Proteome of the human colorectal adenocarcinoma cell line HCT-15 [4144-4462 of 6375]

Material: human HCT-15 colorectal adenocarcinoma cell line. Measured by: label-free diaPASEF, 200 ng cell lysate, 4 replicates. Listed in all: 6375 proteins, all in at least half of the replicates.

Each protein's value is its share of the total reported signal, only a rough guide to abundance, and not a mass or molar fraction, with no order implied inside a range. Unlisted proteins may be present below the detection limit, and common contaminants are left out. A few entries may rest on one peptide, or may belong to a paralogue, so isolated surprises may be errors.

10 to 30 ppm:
ABHD12
ACADS
ACTMAP
AFF1
AHCYL2
ALKBH3
ANKRD28
ANKRD46
APOD
APOOL
ARG1
ARHGEF18
ARHGEF7
ASB6
ASCC2
ATL3
BEGAIN
BLOC1S6
BLVRA
BMI1
BST2
C1orf226
CANT1
CAVIN1
CCDC137
CD99L2
CDC42BPG
CDC42EP5
CDCA2
CDK5RAP3
CEMIP2
CENPK
CENPQ
CEP68
CERS2
CHCHD7
CHDH
CHMP5
CHTF18
CIP2A
CKAP5
CNNM3
CNOT10
COBLL1
COG8
CPE
CPT2
CRELD1
CTBP2
CTH
CYP51A1
DAB2IP
DAGLB
DCAF1
DCAF8
DCK
DCXR
DDR1
DDX51
DEF6
DHCR7
DHODH
DLGAP5
DNAJC11
DPP9
DUS3L
EAPP
EID2
EIF2AK2
ELOF1
ENPP5
EP400P1
EPHX1
EPN3
ERLEC1
ERVMER34-1
ETFDH
ETV5
ETV6
EXOSC1
EXOSC10
F8A1
FAM118A
FAM171A2
FAM219A
FAM25A/FAM25C/FAM25G
FAM83G
FBXO4
FCF1
FDFT1
FGFR2
FILIP1L
FOXO1
FOXRED1
GAB1
GABPA
GALM
GALNT7
GBE1
GFM1
GLE1
GMEB2
GMFG
GNPDA1
GPATCH2
GPD1L
GPS1
GRAMD1C
GSTT1
GSTT2/GSTT2B
GTPBP3
HAT1
HELZ
HIF1AN
HMGN3
HNF1A
HPF1
HSD17B12
HSDL2
HTRA2
IAH1
IARS2
IL4R
ILVBL
ING4
INPPL1
INTS11
ITGB3BP
JOSD2
KALRN
KANK3
KANSL2
KAT7
KCTD17
KIAA0513
KIAA2013
KRBOX5
L2HGDH
LAMA5
LARGE1
LEMD2
LENG8
LETM2
LIMD2
LIME1
LMAN2L
LMCD1
LRCH1
LRRC27
LRRC40
LYAR
MACROH2A2
MAGI1
MED20
MEF2A
METTL15
MFSD6
MGST1
MINDY2
MIPEP
MMUT
MOB1B
MPDU1
MRPL2
MRPL21
MSH2
MTR
MTX3
MYBL2
MYO1E
MYO5C
NAGLU
NBN
NCEH1
NCK1
NCLN
NCOA1
NCOA4
NDUFB5
NELFB
NFE2L3
NFS1
NGLY1
NIPBL
NKTR
NLN
NMNAT1
NPTXR
NPW
NR2C2
NT5C3B
NUDT16L1
NUSAP1
OGT
OIP5
OSBP
P2RX4
PAH
PAPSS1
PARN
PDSS2
PDXP
PHF8
PIBF1
PIK3R4
PIP4K2A
PLXNB1
POLR2K
POP7
PPP4R1
PPP6C
PRAG1
PRKAB1
PRKCD
PRPS2
PSMG1
PTGR2
PTPRE
PYCR2
R3HDM2
RAB3GAP1
RAB5A
RABEPK
RAI1
RBBP5
RBSN
RFC1
RFLNB
RGS3
RHOB
RMDN3
RNF11
RNF187
RNF213
RPL26L1
RPL37A
RPUSD2
S100A8
SAP30L
SART3
SCAF11
SCARA3
SELENOS
SEPTIN3
SERPINB1
SETD1A
SIRT2
SLC11A2
SLC1A4
SLC20A2
SLC25A13
SLC25A22
SLC38A5
SLC9A6
SMC1A
SORBS1
SPCS1
SPG21
SREBF1
SRGAP1
SRGAP2
STC2
STOM
SUOX
SVIL
SYNE2
TAF13
TANC1
TBL1XR1
TCP11L1
TERF2
TFCP2
TGFBR2
THUMPD3
TIMM22
TLK2
TMEM126A
TMEM205
TMEM59
TMOD1
TNRC6A
TOP2A
TRAPPC8
TREX1
TRIP12
TRMT5
TRNT1
TSPAN13
TSPAN14
TSPAN15
TTC4
TXNRD1
UFL1
UGDH
UNG
USE1
USP17L3/USP17L5/USP17L15/…
UTP23
VAMP4
VAMP7
VTI1B
WASHC5
WDR26
YME1L1
ZBTB21
ZMYM5
ZNF281
ZNF33A
ZNF346
ZNF384
ZNF385A
ZNF451
ZNF480
ZNF597
ZNF598
ZNF644
ZNF687
ZNF691
ZNF768